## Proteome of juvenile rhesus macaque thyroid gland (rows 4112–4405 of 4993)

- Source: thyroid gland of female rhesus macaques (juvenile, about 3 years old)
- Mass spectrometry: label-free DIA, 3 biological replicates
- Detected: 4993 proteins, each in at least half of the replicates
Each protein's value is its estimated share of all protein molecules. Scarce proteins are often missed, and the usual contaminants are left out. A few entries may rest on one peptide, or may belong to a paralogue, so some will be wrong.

- NEBL (LIM and SH3 domain protein 1) [3.1 ppm]
- VASN (Vasorin) [3.1 ppm]
- PPM1B (Protein phosphatase 1B) [3.1 ppm]
- EGK_18699 (Mitochondrial peptide methionine sulfoxide reductase) [3.1 ppm]
- VAC14 (Protein VAC14 homolog) [3.1 ppm]
- NAA15 (N-alpha-acetyltransferase 15, NatA auxiliary subunit) [3.1 ppm]
- CNOT9 (CCR4-NOT transcription complex subunit 9) [3.1 ppm]
- C12H2orf76 (Chromosome 12 C2orf76 homolog) [3.1 ppm]
- SETD3 (protein-histidine N-methyltransferase) [3.1 ppm]
- ZBED1 (Polyprenol dehydrogenase) [3.1 ppm]
- ZC2HC1A (Zinc finger C2HC domain-containing protein 1A) [3.1 ppm]
- A0A1D5QBC4 (RNA-binding protein 3) [3.1 ppm]
- TRIP11 (Thyroid hormone receptor interactor 11) [3.1 ppm]
- MRPL44 (Large ribosomal subunit protein mL44) [3.1 ppm]
- A0A1D5R6V8 [3.1 ppm]
- F7GBC7 [3.1 ppm]
- DCHS1 (Protocadherin-16) [3.1 ppm]
- MAN2A1 (Alpha-mannosidase) [3.1 ppm]
- EXOG (Nuclease EXOG, mitochondrial) [3.1 ppm]
- FAM151B (Family with sequence similarity 151 member B) [3.1 ppm]
- B3GNT9 (Hexosyltransferase) [3.1 ppm]
- A0A1D5Q4K0 [3.1 ppm]
- BTN3A3 (RING-type E3 ubiquitin transferase) [3.1 ppm]
- ABCC4 (Multidrug resistance-associated protein 4) [3.1 ppm]
- RABEP2 (Rab GTPase-binding effector protein 2) [3.1 ppm]
- B3GNT2 (Hexosyltransferase) [3.1 ppm]
- MTM1 (Myotubularin) [3.1 ppm]
- EPB41L5 (Band 4.1-like protein 5) [3.1 ppm]
- DNAJC5 (DnaJ homolog subfamily C member 5) [3.1 ppm]
- SPART (Spartin) [3 ppm]
- UBE2O ((E3-independent) E2 ubiquitin-conjugating enzyme) [3 ppm]
- MAN1B1 (alpha-1,2-Mannosidase) [3 ppm]
- STK38L (non-specific serine/threonine protein kinase) [3 ppm]
- VSIG4 (V-set and immunoglobulin domain containing 4) [3 ppm]
- CARS2 (Probable cysteine--tRNA ligase, mitochondrial) [3 ppm]
- EGK_11331 (Glycogen synthase kinase-3 beta) [3 ppm]
- MARVELD1 (MARVEL domain containing 1) [3 ppm]
- MICALL2 (MICAL like 2) [3 ppm]
- ALPL (Alkaline phosphatase) [3 ppm]
- B3GNT4 (Hexosyltransferase) [3 ppm]
- DYNLRB2 (Dynein light chain roadblock-type 2) [3 ppm]
- CA3 (Carbonic anhydrase) [3 ppm]
- F6QYY5 [3 ppm]
- A0A1D5Q650 [3 ppm]
- PMPCA (Mitochondrial-processing peptidase subunit alpha) [3 ppm]
- A0A1D5RAA7 [3 ppm]
- COQ4 (Ubiquinone biosynthesis protein COQ4 homolog, mitochondrial) [3 ppm]
- VTI1A (Vesicle transport through interaction with t-SNAREs homolog 1A) [3 ppm]
- A0A1D5QZA0 [3 ppm]
- FURIN (Furin) [3 ppm]
- HERC4 (Probable E3 ubiquitin-protein ligase HERC4) [3 ppm]
- RNF126 (E3 ubiquitin-protein ligase RNF126) [3 ppm]
- RAB27A (small monomeric GTPase) [3 ppm]
- SERPINI1 (Neuroserpin) [3 ppm]
- EGK_05987 (U4/U6.U5 tri-snRNP-associated 110 kDa protein) [3 ppm]
- MRPL20 (Large ribosomal subunit protein bL20m) [3 ppm]
- MRPL1 (Large ribosomal subunit protein uL1m) [3 ppm]
- LGALSL (Galectin) [3 ppm]
- EGK_20445 (non-specific serine/threonine protein kinase) [3 ppm]
- PTPRC (Receptor-type tyrosine-protein phosphatase C) [3 ppm]
- LRRC32 (Transforming growth factor beta activator LRRC32) [3 ppm]
- SCG5 (Neuroendocrine protein 7B2) [3 ppm]
- FOCAD (Focadhesin) [3 ppm]
- MTHFR (Methylenetetrahydrofolate reductase) [3 ppm]
- YY1 (YY1 transcription factor) [3 ppm]
- FHL5 (Four and a half LIM domains protein 5) [3 ppm]
- TMOD2 (Tropomodulin 2) [3 ppm]
- AGPS (Alkylglycerone-phosphate synthase) [3 ppm]
- EGK_08545 (TOM1-like protein 1) [3 ppm]
- ADGRG2 (Adhesion G-protein coupled receptor G2) [3 ppm]
- A0A1D5Q1X0 [3 ppm]
- F6TB74 [3 ppm]
- KLC4 (Kinesin light chain) [3 ppm]
- F6VDM0 [3 ppm]
- A0A1D5R218 [3 ppm]
- NDE1 (NudE neurodevelopment protein 1) [3 ppm]
- MCUR1 (Mitochondrial calcium uniporter regulator 1) [3 ppm]
- ECSIT (Evolutionarily conserved signaling intermediate in Toll pathway, mitochondrial) [3 ppm]
- PRKAB2 (5'-AMP-activated protein kinase subunit beta-2) [2.9 ppm]
- EGK_11654 (Transmembrane prolyl 4-hydroxylase) [2.9 ppm]
- SLC4A1AP (Solute carrier family 4 member 1 adaptor protein) [2.9 ppm]
- A0A1D5QX22 [2.9 ppm]
- ISLR (Immunoglobulin superfamily containing leucine-rich repeat protein) [2.9 ppm]
- RFC2 (Replication factor C subunit 2) [2.9 ppm]
- A0A1D5R8E1 [2.9 ppm]
- A0A1D5QM80 [2.9 ppm]
- ARHGEF1 (Rho guanine nucleotide exchange factor 1) [2.9 ppm]
- EGK_06414 (Small VCP/p97-interacting protein) [2.9 ppm]
- F6W422 [2.9 ppm]
- F7HJH1 (Ras-interacting protein 1) [2.9 ppm]
- NEK9 (Serine/threonine-protein kinase Nek9) [2.9 ppm]
- NPR2 (Guanylate cyclase) [2.9 ppm]
- NUB1 (NEDD8 ultimate buster 1) [2.9 ppm]
- PTGES3L (Alanyl-tRNA editing protein Aarsd1) [2.9 ppm]
- A0A1D5QA12 [2.9 ppm]
- NUP214 (Nuclear pore complex protein Nup214) [2.9 ppm]
- NCDN (Neurochondrin) [2.9 ppm]
- EGK_03028 (MICAL-like protein 1) [2.9 ppm]
- F7BXC4 [2.9 ppm]
- TAPBP (Tapasin) [2.9 ppm]
- CYB561 (Transmembrane ascorbate-dependent reductase CYB561) [2.9 ppm]
- EGK_04022 (Selenocysteine-specific elongation factor) [2.9 ppm]
- IK (IK cytokine) [2.9 ppm]
- FAM120B (Constitutive coactivator of peroxisome proliferator-activated receptor gamma) [2.9 ppm]
- BSPRY (RING-type E3 ubiquitin transferase) [2.9 ppm]
- SETD7 (Histone-lysine N-methyltransferase SETD7) [2.9 ppm]
- KIF2A (Kinesin-like protein) [2.9 ppm]
- F7FKQ9 [2.9 ppm]
- SNX8 (Sorting nexin-8) [2.9 ppm]
- RABGEF1 (Rab5 GDP/GTP exchange factor) [2.9 ppm]
- LOC100427967 (Galectin) [2.9 ppm]
- CHCHD6 (Coiled-coil-helix-coiled-coil-helix domain containing 6) [2.9 ppm]
- C11H12orf57 (Protein C10) [2.9 ppm]
- SERPINA7 (Alpha-1-antitrypsin) [2.9 ppm]
- DPH5 (diphthine methyl ester synthase) [2.9 ppm]
- EEF2K (Eukaryotic elongation factor 2 kinase) [2.9 ppm]
- CELF2 (CUGBP Elav-like family member 2) [2.9 ppm]
- ARHGEF10 (Rho guanine nucleotide exchange factor 10) [2.9 ppm]
- A0A1D5Q8T8 [2.9 ppm]
- C5 (Complement C5) [2.9 ppm]
- ZNF638 (Zinc finger protein 638) [2.9 ppm]
- PPWD1 (Peptidylprolyl isomerase domain and WD repeat-containing protein 1) [2.9 ppm]
- PLEKHF1 (Pleckstrin homology domain-containing family F member 1) [2.9 ppm]
- A0A1D5Q4Q2 [2.9 ppm]
- ANO6 (Anoctamin) [2.9 ppm]
- MAP2K4 (Dual specificity mitogen-activated protein kinase kinase 4) [2.9 ppm]
- EHHADH (Peroxisomal bifunctional enzyme) [2.9 ppm]
- CYBB (NADPH oxidase 2) [2.8 ppm]
- EGK_10696 (IRG-type G domain-containing protein) [2.8 ppm]
- NELFCD (Negative elongation factor complex member C/D) [2.8 ppm]
- TEX10 (Testis expressed 10) [2.8 ppm]
- EARS2 (Nondiscriminating glutamyl-tRNA synthetase EARS2, mitochondrial) [2.8 ppm]
- HAAO (3-hydroxyanthranilate 3,4-dioxygenase) [2.8 ppm]
- LOC716490 (Uncharacterized protein) [2.8 ppm]
- EGK_04467 (CD302 antigen) [2.8 ppm]
- CNTNAP1 (Contactin associated protein 1) [2.8 ppm]
- PCIF1 (mRNA (2'-O-methyladenosine-N(6)-)-methyltransferase) [2.8 ppm]
- MLF2 (Myeloid leukemia factor 2) [2.8 ppm]
- GPKOW (G-patch domain and KOW motifs-containing protein) [2.8 ppm]
- PRPSAP1 (Phosphoribosyl pyrophosphate synthase-associated protein 1) [2.8 ppm]
- DNMT1 (DNA (cytosine-5)-methyltransferase) [2.8 ppm]
- MRPL13 (Large ribosomal subunit protein uL13m) [2.8 ppm]
- ADHFE1 (Hydroxyacid-oxoacid transhydrogenase, mitochondrial) [2.8 ppm]
- PREPL (Prolyl endopeptidase) [2.8 ppm]
- F7GZB2 [2.8 ppm]
- NRIP2 (Nuclear receptor interacting protein 2) [2.8 ppm]
- PLRG1 (Pleiotropic regulator 1) [2.8 ppm]
- LOC715706 (Schlafen family member 13) [2.8 ppm]
- NRCAM (Neuronal cell adhesion molecule) [2.8 ppm]
- A0A1D5RAJ7 [2.8 ppm]
- EGK_10115 (Mitochondrial import inner membrane translocase subunit Tim29) [2.8 ppm]
- NEMF (Ribosome quality control complex subunit NEMF) [2.8 ppm]
- F6SZ50 [2.8 ppm]
- LDAH (Lipid droplet-associated hydrolase) [2.8 ppm]
- F6WAP6 [2.8 ppm]
- A0A1D5RC91 [2.8 ppm]
- BPNT2 (Golgi-resident adenosine 3',5'-bisphosphate 3'-phosphatase) [2.8 ppm]
- DIMT1 (rRNA adenine N(6)-methyltransferase) [2.8 ppm]
- COG4 (Conserved oligomeric Golgi complex subunit 4) [2.8 ppm]
- NOL3 (Nucleolar protein 3) [2.8 ppm]
- PPP1R8 (Nuclear inhibitor of protein phosphatase 1) [2.8 ppm]
- EGK_16541 (Neurolysin, mitochondrial) [2.8 ppm]
- F6TNZ1 [2.8 ppm]
- GNAO1 (Guanine nucleotide-binding protein G(o) subunit alpha) [2.8 ppm]
- DENND4C (DENN domain containing 4C) [2.8 ppm]
- F7HC82 [2.8 ppm]
- CNOT2 (CCR4-NOT transcription complex subunit 2) [2.8 ppm]
- ACSF3 (Malonate--CoA ligase ACSF3, mitochondrial) [2.8 ppm]
- DCUN1D1 (DCN1-like protein) [2.8 ppm]
- A0A1D5Q108 [2.8 ppm]
- A0A1D5QQ59 [2.8 ppm]
- MINDY2 (Ubiquitin carboxyl-terminal hydrolase) [2.8 ppm]
- WDR7 (WD repeat-containing protein 7) [2.8 ppm]
- PPIE (Peptidyl-prolyl cis-trans isomerase E) [2.8 ppm]
- F6REZ4 [2.8 ppm]
- HBS1L (HBS1-like protein) [2.8 ppm]
- MBLAC1 (Metallo-beta-lactamase domain-containing protein 1) [2.8 ppm]
- AUP1 (Lipid droplet-regulating VLDL assembly factor AUP1) [2.8 ppm]
- BCS1L (Mitochondrial chaperone BCS1) [2.7 ppm]
- TMEM63A (Transmembrane protein 63A) [2.7 ppm]
- WDR48 (WD repeat-containing protein 48) [2.7 ppm]
- BRCC3 (Lys-63-specific deubiquitinase) [2.7 ppm]
- EGK_05038 (Cleavage and polyadenylation specificity factor subunit 3) [2.7 ppm]
- CALU (Calumenin) [2.7 ppm]
- NAT10 (RNA cytidine acetyltransferase) [2.7 ppm]
- SLTM (SAFB-like transcription modulator) [2.7 ppm]
- SURF2 (Surfeit 2) [2.7 ppm]
- EGK_13854 (RRM domain-containing protein) [2.7 ppm]
- IGFBP4 (Insulin-like growth factor-binding protein 4) [2.7 ppm]
- RABL2B (RAB, member of RAS onco family like 2B) [2.7 ppm]
- WASHC4 (WASH complex subunit 4) [2.7 ppm]
- YLPM1 (YLP motif-containing protein 1) [2.7 ppm]
- NDST1 (N-deacetylase and N-sulfotransferase 1) [2.7 ppm]
- UPF2 (UPF2 regulator of nonsense mediated mRNA decay) [2.7 ppm]
- A0A1D5RH44 [2.7 ppm]
- FBXL20 (F-box/LRR-repeat protein 2) [2.7 ppm]
- A0A1D5QNT4 [2.7 ppm]
- ARHGAP6 (Rho GTPase activating protein 6) [2.7 ppm]
- SLC2A4 (Solute carrier family 2, facilitated glucose transporter member 4) [2.7 ppm]
- EGK_01337 (Integrator complex subunit 3) [2.7 ppm]
- AKT1 (RAC-alpha serine/threonine-protein kinase) [2.7 ppm]
- SERPINE2 (Glia-derived nexin) [2.7 ppm]
- CDC23 (Cyclosome subunit 8) [2.7 ppm]
- PDS5B (PDS5 cohesin associated factor B) [2.7 ppm]
- PIGS (Phosphatidylinositol glycan anchor biosynthesis class S) [2.7 ppm]
- MRPS14 (28S ribosomal protein S14, mitochondrial) [2.7 ppm]
- AMPD3 (AMP deaminase) [2.7 ppm]
- F7GRE0 [2.7 ppm]
- EGK_07760 (Frataxin, mitochondrial) [2.7 ppm]
- TACC2 (Transforming acidic coiled-coil containing protein 2) [2.7 ppm]
- MIPEP (Mitochondrial intermediate peptidase) [2.7 ppm]
- F6TAX3 [2.7 ppm]
- ENTPD3 (Ectonucleoside triphosphate diphosphohydrolase 3) [2.7 ppm]
- DPM3 (Dolichol-phosphate mannosyltransferase subunit 3) [2.7 ppm]
- VARS2 (Valine--tRNA ligase, mitochondrial) [2.7 ppm]
- INTS13 (Cell cycle regulator Mat89Bb homolog) [2.7 ppm]
- HEATR5B (HEAT repeat-containing protein 5B) [2.7 ppm]
- A0A1D5QV93 [2.7 ppm]
- SCFD2 (Sec1 family domain containing 2) [2.7 ppm]
- SMARCC1 (SWI/SNF related, matrix associated, actin dependent regulator of chromatin subfamily c member 1) [2.6 ppm]
- EXOC6 (Exocyst complex component) [2.6 ppm]
- CIB1 (Calcium and integrin-binding protein 1) [2.6 ppm]
- CRMP1 (Dihydropyrimidinase-related protein 1) [2.6 ppm]
- A0A1D5QS87 [2.6 ppm]
- B6CJX9 [2.6 ppm]
- A0A1D5RKM3 [2.6 ppm]
- F7HM20 [2.6 ppm]
- UQCC3 (Ubiquinol-cytochrome-c reductase complex assembly factor 3) [2.6 ppm]
- A0A1D5QNG0 [2.6 ppm]
- SRBD1 (S1 RNA-binding domain-containing protein 1) [2.6 ppm]
- F7C878 [2.6 ppm]
- FMO3 (Flavin-containing monooxygenase) [2.6 ppm]
- A0A1D5QEA3 [2.6 ppm]
- LEPROT (Leptin receptor gene-related protein) [2.6 ppm]
- EGK_18416 (GOLD domain-containing protein) [2.6 ppm]
- SMOC1 (SPARC related modular calcium binding 1) [2.6 ppm]
- MRPS24 (Upregulator of cell proliferation) [2.6 ppm]
- LOC713027 (Alpha-amylase) [2.6 ppm]
- SF3B5 (Splicing factor 3B subunit 5) [2.6 ppm]
- STARD10 (StAR related lipid transfer domain containing 10) [2.6 ppm]
- F6T381 [2.6 ppm]
- NUP188 (Nucleoporin NUP188) [2.6 ppm]
- ZCCHC8 (Zinc finger CCHC domain-containing protein 8) [2.6 ppm]
- FUT8 (Alpha-(1,6)-fucosyltransferase) [2.6 ppm]
- F7BPT8 [2.6 ppm]
- INTS2 (Integrator complex subunit 2) [2.6 ppm]
- INPP1 (Inositol polyphosphate-1-phosphatase) [2.6 ppm]
- PALD1 (Paladin) [2.6 ppm]
- SNAP29 (Synaptosomal-associated protein 29) [2.6 ppm]
- A0A1D5RAY5 [2.6 ppm]
- RBM27 (RNA-binding protein 27) [2.6 ppm]
- A0A1D5QCZ6 [2.6 ppm]
- RAB43 (Pre-mRNA-splicing factor ISY1 homolog) [2.6 ppm]
- SDCBP (Syndecan binding protein) [2.6 ppm]
- PRKG1 (cGMP-dependent protein kinase) [2.6 ppm]
- EGK_03872 (Protein phosphatase 1H) [2.6 ppm]
- POGZ (Pogo transposable element with ZNF domain) [2.6 ppm]
- TRMT10C (tRNA methyltransferase 10 homolog C) [2.6 ppm]
- TBC1D10B (TBC1 domain family member 10B) [2.6 ppm]
- MRPL49 (Large ribosomal subunit protein mL49) [2.5 ppm]
- EGK_08447 (MitoNEET-related protein 2) [2.5 ppm]
- GDAP1 (Ganglioside-induced differentiation-associated protein 1) [2.5 ppm]
- CPN2 (Carboxypeptidase N subunit 2) [2.5 ppm]
- ADNP (Activity-dependent neuroprotector homeobox protein) [2.5 ppm]
- PLA2G4A (Phospholipase A2) [2.5 ppm]
- NES (Nestin) [2.5 ppm]
- DDX39A (RNA helicase) [2.5 ppm]
- DMXL1 (DmX-like protein 1) [2.5 ppm]
- NUP153 (Nuclear pore complex protein Nup153) [2.5 ppm]
- HPGDS (Hematopoietic prostaglandin D synthase) [2.5 ppm]
- F7HGX9 [2.5 ppm]
- PUS7 (Pseudouridylate synthase 7 homolog) [2.5 ppm]
- EGK_21327 (Ig-like domain-containing protein) [2.5 ppm]
- NOVA1 (NOVA alternative splicing regulator 1) [2.5 ppm]
- F7B2W8 [2.5 ppm]
- STX8 (Syntaxin-8) [2.5 ppm]
- LIPT2 (Octanoyl-[acyl-carrier-protein]:protein N-octanoyltransferase LIPT2, mitochondrial) [2.5 ppm]
- DDX18 (ATP-dependent RNA helicase) [2.5 ppm]
- A0A1D5RL41 [2.5 ppm]
- MRPL30 (Large ribosomal subunit protein uL30m) [2.5 ppm]
- A0A1D5QA16 [2.5 ppm]
- F7EI81 [2.5 ppm]
- PRKD2 (Serine/threonine-protein kinase) [2.5 ppm]
- JAM3 (Junctional adhesion molecule C) [2.5 ppm]
- A0A1D5QLD3 [2.5 ppm]
- A0A1D5R6Y7 [2.5 ppm]
- GNPNAT1 (Glucosamine 6-phosphate N-acetyltransferase) [2.5 ppm]
- GFM2 (Ribosome-releasing factor 2, mitochondrial) [2.5 ppm]
- EGK_15697 (Ovarian zinc finger protein) [2.5 ppm]
- EGK_10361 (GATA-type domain-containing protein) [2.5 ppm]
- ARHGAP26 (Rho GTPase-activating protein 26) [2.5 ppm]
- ZNF185 (Zinc finger protein 185 with LIM domain) [2.5 ppm]
- MROH1 (Maestro heat like repeat family member 1) [2.5 ppm]
- MIOS (GATOR2 complex protein MIOS) [2.5 ppm]